# Pseudomonas aeruginosa sbp (Sulfate-binding protein)

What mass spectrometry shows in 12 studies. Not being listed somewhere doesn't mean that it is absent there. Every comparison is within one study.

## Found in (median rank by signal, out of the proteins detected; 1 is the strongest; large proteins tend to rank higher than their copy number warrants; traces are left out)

- pellicle biofilm	#250 of 1800 (1 study)
- intracellular in epithelial cells (Pseudomonas aeruginosa with Homo sapiens)	#810 of 4200 (1 study)
- cultured cells	#700 of 3000 (10 studies, middle half 540 to 1400)
- cultured cells (Pseudomonas aeruginosa with Pseudomonas phage WCHPA-P1)	#1300 of 3400 (1 study)
- cultured cells (Pseudomonas aeruginosa with Pseudomonas phage phiKZ)	#1500 of 3300 (1 study)

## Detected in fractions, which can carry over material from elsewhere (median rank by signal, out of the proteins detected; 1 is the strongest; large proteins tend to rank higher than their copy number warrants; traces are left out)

- cultured cells, culture medium	#83 of 440 (1 study)